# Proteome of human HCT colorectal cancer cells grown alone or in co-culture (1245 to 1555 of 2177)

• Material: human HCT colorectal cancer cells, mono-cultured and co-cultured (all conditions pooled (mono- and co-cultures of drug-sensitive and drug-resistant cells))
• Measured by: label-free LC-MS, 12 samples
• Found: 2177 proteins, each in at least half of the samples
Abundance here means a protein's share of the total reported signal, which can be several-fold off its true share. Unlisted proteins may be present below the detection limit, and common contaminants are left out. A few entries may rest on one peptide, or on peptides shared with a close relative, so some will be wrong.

| Rank | Gene | Description | Share (ppm) |
| --- | --- | --- | --- |
| 1245 | IMUP | Immortalization up-regulated protein | 34 |
| 1246 | GM2A | Ganglioside GM2 activator | 34 |
| 1247 | NUP98 | Nuclear pore complex protein Nup98-Nup96 | 34 |
| 1248 | ACO1 | Cytoplasmic aconitate hydratase | 34 |
| 1249 | GIPC3 | PDZ domain-containing protein GIPC3 | 34 |
| 1250 | KRR1 | KRR1 small subunit processome component homolog | 34 |
| 1251 | VPS4B | Vacuolar protein sorting-associated protein 4B | 34 |
| 1252 | TMED2 | Transmembrane emp24 domain-containing protein 2 | 34 |
| 1253 | COPS2 | COP9 signalosome complex subunit 2 | 34 |
| 1254 | RRS1 | Ribosome biogenesis regulatory protein homolog | 34 |
| 1255 | NACA2 | Nascent polypeptide-associated complex subunit alpha-2 | 34 |
| 1256 | SRSF11 | Serine/arginine-rich-splicing factor 11 | 34 |
| 1257 | SLC25A6 | ADP/ATP translocase 3 | 33 |
| 1258 | NAE1 | NEDD8-activating enzyme E1 regulatory subunit | 33 |
| 1259 | DPP3 | Dipeptidyl peptidase 3 | 33 |
| 1260 | REEP4 | Receptor expression-enhancing protein | 33 |
| 1261 | MRM1 | rRNA methyltransferase 1, mitochondrial | 33 |
| 1262 | HEATR1 | HEAT repeat-containing protein 1 | 33 |
| 1263 | ELOC | Elongin-C | 33 |
| 1264 | UAP1 | UDP-N-acetylhexosamine pyrophosphorylase | 33 |
| 1265 | ATAD1 | Outer mitochondrial transmembrane helix translocase | 33 |
| 1266 | HMGB3 | High mobility group protein B3 | 33 |
| 1267 | PITPNA | Phosphatidylinositol transfer protein alpha isoform | 33 |
| 1268 | MANF | Mesencephalic astrocyte-derived neurotrophic factor | 33 |
| 1269 | VASP | Vasodilator-stimulated phosphoprotein | 33 |
| 1270 | PPA2 | Inorganic pyrophosphatase 2, mitochondrial | 33 |
| 1271 | PFKL | ATP-dependent 6-phosphofructokinase, liver type | 32 |
| 1272 | TBCB | Tubulin-folding cofactor B | 32 |
| 1273 | PDE12 | 2',5'-phosphodiesterase 12 | 32 |
| 1274 | RECQL | ATP-dependent DNA helicase Q1 | 32 |
| 1275 | COMT | Catechol O-methyltransferase | 32 |
| 1276 | MIS18BP1 | Mis18-binding protein 1 | 32 |
| 1277 | HMOX2 | Heme oxygenase 2 | 32 |
| 1278 | ACSL3 | Long-chain-fatty-acid--CoA ligase 3 | 32 |
| 1279 | CSTF2 | Cleavage stimulation factor subunit 2 | 32 |
| 1280 | SEC61B | Protein transport protein Sec61 subunit beta | 32 |
| 1281 | TMEM109 | Voltage-gated monoatomic cation channel TMEM109 | 32 |
| 1282 | PDP1 | [Pyruvate dehydrogenase [acetyl-transferring]]-phosphatase 1, mitochondrial | 32 |
| 1283 | TMPO | Lamina-associated polypeptide 2, isoforms beta/gamma | 32 |
| 1284 | CAB39 | Calcium-binding protein 39 | 32 |
| 1285 | POLR2E | DNA-directed RNA polymerase II subunit E | 32 |
| 1286 | SEC61A1 | Protein transport protein Sec61 subunit alpha isoform 1 | 32 |
| 1287 | ACTBL2 | Beta-actin-like protein 2 | 32 |
| 1288 | EARS2 | Nondiscriminating glutamyl-tRNA synthetase EARS2, mitochondrial | 31 |
| 1289 | BAG2 | BAG family molecular chaperone regulator 2 | 31 |
| 1290 | COX7C | Cytochrome c oxidase subunit 7C, mitochondrial | 31 |
| 1291 | NUDT2 | Bis(5'-nucleosyl)-tetraphosphatase [asymmetrical] | 31 |
| 1292 | CPNE1 | Copine-1 | 31 |
| 1293 | BAG3 | BAG family molecular chaperone regulator 3 | 31 |
| 1294 | CCDC124 | Coiled-coil domain-containing protein 124 | 31 |
| 1295 | NRDC | Nardilysin | 31 |
| 1296 | TAX1BP3 | Tax1-binding protein 3 | 31 |
| 1297 | H1-2 | Histone H1.2 | 31 |
| 1298 | RBM12 | RNA-binding protein 12 | 31 |
| 1299 | SEC24B | Protein transport protein Sec24B | 31 |
| 1300 | DAZAP1 | DAZ-associated protein 1 | 31 |
| 1301 | NOMO2 | BOS complex subunit NOMO2 | 31 |
| 1302 | ALDH1B1 | Aldehyde dehydrogenase X, mitochondrial | 31 |
| 1303 | CKAP4 | Cytoskeleton-associated protein 4 | 30 |
| 1304 | UBAP2 | Ubiquitin-associated protein 2 | 30 |
| 1305 | IST1 | IST1 homolog | 30 |
| 1306 | ATP5MK | ATP synthase F(0) complex subunit k, mitochondrial | 30 |
| 1307 | MRPL14 | Large ribosomal subunit protein uL14m | 30 |
| 1308 | WDR43 | WD repeat-containing protein 43 | 30 |
| 1309 | WDR5 | WD repeat-containing protein 5 | 30 |
| 1310 | RAB6B | Ras-related protein Rab-6B | 30 |
| 1311 | ECH1 | Delta(3,5)-Delta(2,4)-dienoyl-CoA isomerase, mitochondrial | 30 |
| 1312 | SEC23A | Protein transport protein SEC23 | 30 |
| 1313 | ARPC5 | Actin-related protein 2/3 complex subunit 5 | 30 |
| 1314 | ZNF207 | BUB3-interacting and GLEBS motif-containing protein ZNF207 | 30 |
| 1315 | DNAJC9 | DnaJ homolog subfamily C member 9 | 30 |
| 1316 | HPCAL1 | Hippocalcin-like protein 1 | 29 |
| 1317 | SAMM50 | Sorting and assembly machinery component 50 homolog | 29 |
| 1318 | SULT1A4 | Sulfotransferase 1A4 | 29 |
| 1319 | NOP10 | H/ACA ribonucleoprotein complex subunit 3 | 29 |
| 1320 | STIL | SCL-interrupting locus protein | 29 |
| 1321 | SLC25A11 | Mitochondrial 2-oxoglutarate/malate carrier protein | 29 |
| 1322 | NUMA1 | Nuclear mitotic apparatus protein 1 | 29 |
| 1323 | LSM7 | U6 snRNA-associated Sm-like protein LSm7 | 29 |
| 1324 | ATP5MF-PTCD1 | ATP5MF-PTCD1 readthrough | 29 |
| 1325 | MEAF6 | Chromatin modification-related protein MEAF6 | 29 |
| 1326 | DPY30 | Protein dpy-30 homolog | 29 |
| 1327 | OGA | Protein O-GlcNAcase | 29 |
| 1328 | TOR1AIP1 | Torsin-1A-interacting protein 1 | 29 |
| 1329 | PCSK1 | Neuroendocrine convertase 1 | 28 |
| 1330 | COX6A1 | Cytochrome c oxidase subunit 6A1, mitochondrial | 28 |
| 1331 | EDF1 | Endothelial differentiation-related factor 1 | 28 |
| 1332 | TUBAL3 | Tubulin alpha chain-like 3 | 28 |
| 1333 | VPS29 | Vacuolar protein sorting-associated protein 29 | 28 |
| 1334 | PDXK | Pyridoxal kinase | 28 |
| 1335 | ATP5F1EP2 | ATP synthase subunit epsilon-like protein, mitochondrial | 28 |
| 1336 | NOC3L | Nucleolar complex protein 3 homolog | 28 |
| 1337 | SRA1 | Steroid receptor RNA activator 1 | 28 |
| 1338 | OSTC | Oligosaccharyltransferase complex subunit | 28 |
| 1339 | EIF4A2 | Eukaryotic initiation factor 4A-II | 28 |
| 1340 | CAMK2D | Calcium/calmodulin-dependent protein kinase type II subunit delta | 28 |
| 1341 | SDSL | Serine dehydratase-like | 28 |
| 1342 | PFDN4 | Prefoldin subunit 4 | 28 |
| 1343 | RAB8A | Ras-related protein Rab-8A | 28 |
| 1344 | AP1G1 | AP-1 complex subunit gamma-1 | 28 |
| 1345 | GSTK1 | Glutathione S-transferase kappa 1 | 28 |
| 1346 | FKBP2 | Peptidyl-prolyl cis-trans isomerase FKBP2 | 28 |
| 1347 | CUL2 | Cullin-2 | 27 |
| 1348 | ADO | 2-aminoethanethiol dioxygenase | 27 |
| 1349 | HSD17B12 | Very-long-chain 3-oxoacyl-CoA reductase | 27 |
| 1350 | HM13 | Signal peptide peptidase | 27 |
| 1351 | CCDC86 | Coiled-coil domain-containing protein 86 | 27 |
| 1352 | RAB2A | Ras-related protein Rab-2A | 27 |
| 1353 | GRWD1 | Glutamate-rich WD repeat-containing protein 1 | 27 |
| 1354 | BLMH | Bleomycin hydrolase | 27 |
| 1355 | TIPRL | TIP41-like protein | 27 |
| 1356 | TRMT112 | Multifunctional methyltransferase subunit TRM112-like protein | 27 |
| 1357 | PPIE | Peptidyl-prolyl cis-trans isomerase E | 27 |
| 1358 | API5 | Apoptosis inhibitor 5 | 27 |
| 1359 | IMPDH1 | Inosine-5'-monophosphate dehydrogenase | 27 |
| 1360 | DDX39A | ATP-dependent RNA helicase DDX39A | 27 |
| 1361 | PCDH11X | Protocadherin-11 X-linked | 27 |
| 1362 | CERS2 | Ceramide synthase 2 | 27 |
| 1363 | EDC4 | Enhancer of mRNA-decapping protein 4 | 27 |
| 1364 | PROCR | Endothelial protein C receptor | 26 |
| 1365 | EXOSC4 | Exosome complex component RRP41 | 26 |
| 1366 | SNRPB2 | U2 small nuclear ribonucleoprotein B'' | 26 |
| 1367 | ACSL5 | Long-chain-fatty-acid--CoA ligase 5 | 26 |
| 1368 | LSM8 | U6 snRNA-associated Sm-like protein LSm8 | 26 |
| 1369 | PHF23 | PHD finger protein 23 | 26 |
| 1370 | NDUFS2 | NADH dehydrogenase [ubiquinone] iron-sulfur protein 2, mitochondrial | 26 |
| 1371 | REXO2 | Oligoribonuclease, mitochondrial | 26 |
| 1372 | OCIAD1 | OCIA domain-containing protein 1 | 26 |
| 1373 | CIRBP | Cold-inducible RNA-binding protein | 26 |
| 1374 | SURF4 | Surfeit locus protein 4 | 26 |
| 1375 | KRI1 | Protein KRI1 homolog | 26 |
| 1376 | AP2M1 | AP-2 complex subunit mu | 25 |
| 1377 | A0A286YET3 | GDP-D-glucose phosphorylase 1 | 25 |
| 1378 | CBX1 | Chromobox protein homolog 1 | 25 |
| 1379 | SRPRB | Signal recognition particle receptor subunit beta | 25 |
| 1380 | PRDX4 | Peroxiredoxin-4 | 25 |
| 1381 | PDLIM5 | PDZ and LIM domain protein 5 | 25 |
| 1382 | HEXA | Beta-hexosaminidase subunit alpha | 25 |
| 1383 | HDGFL2 | Hepatoma-derived growth factor-related protein 2 | 25 |
| 1384 | SON | Protein SON | 25 |
| 1385 | MGST1 | Microsomal glutathione S-transferase 1 | 25 |
| 1386 | EIF1 | Eukaryotic translation initiation factor 1 | 25 |
| 1387 | ITPRID2 | Protein ITPRID2 | 25 |
| 1388 | GDA | Guanine deaminase | 25 |
| 1389 | GALE | UDP-glucose 4-epimerase | 25 |
| 1390 | MED8 | Mediator of RNA polymerase II transcription subunit 8 | 25 |
| 1391 | ABHD11 | sn-1-specific diacylglycerol lipase ABHD11 | 25 |
| 1392 | ACOX1 | Peroxisomal acyl-coenzyme A oxidase 1 | 25 |
| 1393 | PTBP3 | Polypyrimidine tract-binding protein 3 | 25 |
| 1394 | COPS6 | COP9 signalosome complex subunit 6 | 25 |
| 1395 | LETM1 | Mitochondrial proton/calcium exchanger protein | 25 |
| 1396 | PSMD5 | 26S proteasome non-ATPase regulatory subunit 5 | 25 |
| 1397 | LSM4 | U6 snRNA-associated Sm-like protein LSm4 | 24 |
| 1398 | ACAA1 | 3-ketoacyl-CoA thiolase, peroxisomal | 24 |
| 1399 | C11orf54 | Ester hydrolase C11orf54 | 24 |
| 1400 | ASAH1 | Ceramidase | 24 |
| 1401 | POMP | Proteasome maturation protein | 24 |
| 1402 | NUP54 | Nucleoporin p54 | 24 |
| 1403 | TIAL1 | Nucleolysin TIAR | 24 |
| 1404 | NDUFV2 | NADH dehydrogenase [ubiquinone] flavoprotein 2, mitochondrial | 24 |
| 1405 | ALDH2 | Aldehyde dehydrogenase, mitochondrial | 24 |
| 1406 | PFDN1 | Prefoldin subunit 1 | 24 |
| 1407 | TRMT10C | tRNA methyltransferase 10 homolog C | 24 |
| 1408 | HMOX1 | Heme oxygenase 1 | 24 |
| 1409 | ITPA | Inosine triphosphate pyrophosphatase | 24 |
| 1410 | TPM2 | Tropomyosin beta chain | 24 |
| 1411 | MOB1B | MOB kinase activator 1B | 24 |
| 1412 | FBXO22 | F-box only protein 22 | 24 |
| 1413 | ITPR3 | Inositol 1,4,5-trisphosphate-gated calcium channel ITPR3 | 24 |
| 1414 | PPP1R12A | Protein phosphatase 1 regulatory subunit 12A | 24 |
| 1415 | EPS8L2 | Epidermal growth factor receptor kinase substrate 8-like protein 2 | 24 |
| 1416 | LARP4B | La-related protein 4B | 23 |
| 1417 | PFDN5 | Prefoldin subunit 5 | 23 |
| 1418 | RIDA | 2-iminobutanoate/2-iminopropanoate deaminase | 23 |
| 1419 | PCDHGC5 | Protocadherin gamma-C5 | 23 |
| 1420 | PYGB | Glycogen phosphorylase, brain form | 23 |
| 1421 | PPIL3 | Peptidyl-prolyl cis-trans isomerase | 23 |
| 1422 | MVD | Diphosphomevalonate decarboxylase | 23 |
| 1423 | TMEM33 | Transmembrane protein 33 | 23 |
| 1424 | LRBA | Lipopolysaccharide-responsive and beige-like anchor protein | 23 |
| 1425 | EML2 | Echinoderm microtubule-associated protein-like 2 | 23 |
| 1426 | SLC25A22 | Mitochondrial glutamate carrier 1 | 23 |
| 1427 | VAMP3 | Vesicle-associated membrane protein 3 | 23 |
| 1428 | CAPZA2 | F-actin-capping protein subunit alpha-2 | 23 |
| 1429 | NCBP1 | Nuclear cap-binding protein subunit 1 | 23 |
| 1430 | LAMTOR1 | Late endosomal/lysosomal adaptor and MAPK and MTOR activator 1 | 23 |
| 1431 | SEC23IP | SEC23-interacting protein | 23 |
| 1432 | YKT6 | Synaptobrevin homolog YKT6 | 23 |
| 1433 | SEPHS1 | Selenide, water dikinase 1 | 23 |
| 1434 | PAIP1 | Polyadenylate-binding protein-interacting protein 1 | 23 |
| 1435 | HSBP1 | Heat shock factor-binding protein 1 | 23 |
| 1436 | PDCD10 | Programmed cell death protein 10 | 23 |
| 1437 | MRPL22 | Large ribosomal subunit protein uL22m | 23 |
| 1438 | NIP7 | 60S ribosome subunit biogenesis protein NIP7 homolog | 23 |
| 1439 | LAMP2 | Lysosome-associated membrane glycoprotein 2 | 23 |
| 1440 | DEK | Protein DEK | 22 |
| 1441 | NUP155 | Nuclear pore complex protein Nup155 | 22 |
| 1442 | GNL1 | Guanine nucleotide-binding protein-like 1 | 22 |
| 1443 | MGST3 | Glutathione S-transferase 3, mitochondrial | 22 |
| 1444 | ATP6V1G1 | V-type proton ATPase subunit G 1 | 22 |
| 1445 | MRPL1 | Large ribosomal subunit protein uL1m | 22 |
| 1446 | STAM | Signal transducing adapter molecule 1 | 22 |
| 1447 | LLPH | Protein LLP homolog | 22 |
| 1448 | IDI1 | Isopentenyl-diphosphate Delta-isomerase 1 | 22 |
| 1449 | EIF4EBP1 | Eukaryotic translation initiation factor 4E-binding protein 1 | 22 |
| 1450 | EXOSC9 | Exosome complex component RRP45 | 22 |
| 1451 | DPM1 | Dolichol-phosphate mannosyltransferase subunit 1 | 22 |
| 1452 | AASDHPPT | L-aminoadipate-semialdehyde dehydrogenase-phosphopantetheinyl transferase | 22 |
| 1453 | A0A1W2PNV4 | Actin-related protein 2/3 complex subunit 1A | 22 |
| 1454 | CLUH | Clustered mitochondria protein homolog | 22 |
| 1455 | DIAPH1 | Protein diaphanous homolog 1 | 22 |
| 1456 | CD9 | CD9 antigen | 22 |
| 1457 | SSR4 | Translocon-associated protein subunit delta | 21 |
| 1458 | RHEB | GTP-binding protein Rheb | 21 |
| 1459 | ITGB4 | Integrin beta-4 | 21 |
| 1460 | USP11 | Ubiquitin carboxyl-terminal hydrolase 11 | 21 |
| 1461 | POLR1G | DNA-directed RNA polymerase I subunit RPA34 | 21 |
| 1462 | TNPO3 | Transportin-3 | 21 |
| 1463 | PPP2R2A | Serine/threonine-protein phosphatase 2A 55 kDa regulatory subunit B alpha isoform | 21 |
| 1464 | NUP35 | Nucleoporin NUP35 | 21 |
| 1465 | ACADM | Medium-chain specific acyl-CoA dehydrogenase, mitochondrial | 21 |
| 1466 | KPNA6 | Importin subunit alpha-7 | 21 |
| 1467 | DIS3 | Exosome complex exonuclease RRP44 | 21 |
| 1468 | MRPS23 | 28S ribosomal protein S23, mitochondrial | 21 |
| 1469 | CCND1 | G1/S-specific cyclin-D1 | 21 |
| 1470 | TOMM34 | Mitochondrial import receptor subunit TOM34 | 21 |
| 1471 | EXOSC3 | Exosome complex component RRP40 | 21 |
| 1472 | TIGAR | Fructose-2,6-bisphosphatase TIGAR | 21 |
| 1473 | NUP37 | Nucleoporin Nup37 | 21 |
| 1474 | CA2 | Carbonic anhydrase 2 | 21 |
| 1475 | PRRC1 | Protein PRRC1 | 20 |
| 1476 | ACAT2 | Acetyl-CoA acetyltransferase, cytosolic | 20 |
| 1477 | MTHFD1L | Formyltetrahydrofolate synthetase | 20 |
| 1478 | HUWE1 | E3 ubiquitin-protein ligase HUWE1 | 20 |
| 1479 | ACBD3 | Golgi resident protein GCP60 | 20 |
| 1480 | ZC3HAV1 | Zinc finger CCCH-type antiviral protein 1 | 20 |
| 1481 | PUM1 | Pumilio homolog 1 | 20 |
| 1482 | MCPH1 | Microcephalin | 20 |
| 1483 | PALLD | Palladin | 20 |
| 1484 | EHD2 | EH domain-containing protein 2 | 20 |
| 1485 | PYCR3 | Pyrroline-5-carboxylate reductase 3 | 20 |
| 1486 | MIX23 | Coiled-coil domain-containing protein 58 | 20 |
| 1487 | RAB35 | Ras-related protein Rab-35 | 20 |
| 1488 | GLG1 | Golgi apparatus protein 1 | 20 |
| 1489 | CPSF7 | Cleavage and polyadenylation specificity factor subunit 7 | 20 |
| 1490 | PRP4K | Serine/threonine-protein kinase PRP4 homolog | 20 |
| 1491 | ARPC5L | Actin-related protein 2/3 complex subunit 5-like protein | 20 |
| 1492 | ARHGAP1 | Rho GTPase-activating protein 1 | 20 |
| 1493 | UGGT1 | UDP-glucose:glycoprotein glucosyltransferase 1 | 20 |
| 1494 | PCBP3 | Poly(rC)-binding protein 3 | 19 |
| 1495 | KYAT3 | Kynurenine--oxoglutarate transaminase 3 | 19 |
| 1496 | CISD1 | CDGSH iron-sulfur domain-containing protein 1 | 19 |
| 1497 | UBA3 | NEDD8-activating enzyme E1 catalytic subunit | 19 |
| 1498 | GPATCH4 | G patch domain-containing protein 4 | 19 |
| 1499 | IARS2 | Isoleucine--tRNA ligase, mitochondrial | 19 |
| 1500 | MAOB | Amine oxidase [flavin-containing] B | 19 |
| 1501 | PAF1 | RNA polymerase II-associated factor 1 homolog | 19 |
| 1502 | NOL3 | Nucleolar protein 3 | 19 |
| 1503 | UQCRQ | Cytochrome b-c1 complex subunit 8 | 19 |
| 1504 | GAMT | Guanidinoacetate N-methyltransferase | 19 |
| 1505 | IRF2BPL | Probable E3 ubiquitin-protein ligase IRF2BPL | 19 |
| 1506 | CAV1 | Caveolin-1 | 19 |
| 1507 | RAB10 | Ras-related protein Rab-10 | 19 |
| 1508 | PTER | N-acetyltaurine hydrolase | 19 |
| 1509 | ASMTL | Probable bifunctional dTTP/UTP pyrophosphatase/methyltransferase protein | 19 |
| 1510 | NDUFB10 | Complex I-PDSW | 19 |
| 1511 | DOHH | Deoxyhypusine hydroxylase | 19 |
| 1512 | B3GAT3 | Galactosylgalactosylxylosylprotein 3-beta-glucuronosyltransferase | 19 |
| 1513 | NIPSNAP1 | Protein NipSnap homolog 1 | 18 |
| 1514 | ATP6V1F | V-type proton ATPase subunit F | 18 |
| 1515 | AP1B1 | AP-1 complex subunit beta-1 | 18 |
| 1516 | AKR1B1 | Aldo-keto reductase family 1 member B1 | 18 |
| 1517 | A0A087WV05 | c-Myc-binding protein | 18 |
| 1518 | FAM136A | Protein FAM136A | 18 |
| 1519 | MRPL17 | 39S ribosomal protein L17, mitochondrial | 18 |
| 1520 | PCYOX1 | Prenylcysteine oxidase 1 | 18 |
| 1521 | MYH14 | Myosin-14 | 18 |
| 1522 | DDX23 | Probable ATP-dependent RNA helicase DDX23 | 18 |
| 1523 | EXOSC7 | Exosome complex component RRP42 | 18 |
| 1524 | NDUFB3 | NADH dehydrogenase [ubiquinone] 1 beta subcomplex subunit 3 | 18 |
| 1525 | PTCD3 | Small ribosomal subunit protein mS39 | 18 |
| 1526 | SNX1 | Sorting nexin-1 | 18 |
| 1527 | PSMG1 | Proteasome assembly chaperone 1 | 18 |
| 1528 | NT5C | 5'(3')-deoxyribonucleotidase, cytosolic type | 18 |
| 1529 | OSTF1 | Osteoclast-stimulating factor 1 | 18 |
| 1530 | SUMF2 | Inactive C-alpha-formylglycine-generating enzyme 2 | 18 |
| 1531 | DYNLRB1 | Dynein light chain roadblock-type 1 | 18 |
| 1532 | PHF5A | PHD finger-like domain-containing protein 5A | 18 |
| 1533 | DDX54 | ATP-dependent RNA helicase DDX54 | 18 |
| 1534 | SUPT4H1 | Transcription elongation factor SPT4 | 18 |
| 1535 | PDCD11 | Protein RRP5 homolog | 17 |
| 1536 | CALD1 | Caldesmon | 17 |
| 1537 | CTU1 | Cytoplasmic tRNA 2-thiolation protein 1 | 17 |
| 1538 | AK6 | Adenylate kinase isoenzyme 6 | 17 |
| 1539 | ABCF2 | ATP-binding cassette sub-family F member 2 | 17 |
| 1540 | GMPR2 | GMP reductase | 17 |
| 1541 | FBXO30 | F-box only protein 30 | 17 |
| 1542 | CTBP1 | C-terminal-binding protein 1 | 17 |
| 1543 | LYPLAL1 | Lysophospholipase-like protein 1 | 17 |
| 1544 | DTYMK | Thymidylate kinase | 17 |
| 1545 | PXN | Paxillin | 17 |
| 1546 | A0A3B3ITX4 | Uncharacterized protein | 17 |
| 1547 | NDUFA2 | NADH dehydrogenase [ubiquinone] 1 alpha subcomplex subunit 2 | 17 |
| 1548 | TBL3 | Transducin beta-like protein 3 | 17 |
| 1549 | TXNL4A | Thioredoxin-like protein 4A | 17 |
| 1550 | ARPC1B | Actin-related protein 2/3 complex subunit 1B | 17 |
| 1551 | TCERG1 | Transcription elongation regulator 1 | 17 |
| 1552 | NDUFA9 | NADH dehydrogenase [ubiquinone] 1 alpha subcomplex subunit 9, mitochondrial | 17 |
| 1553 | CTBP2 | C-terminal-binding protein 2 | 17 |
| 1554 | FHL2 | Four and a half LIM domains protein 2 | 16 |
| 1555 | RFC5 | Replication factor C subunit 5 | 16 |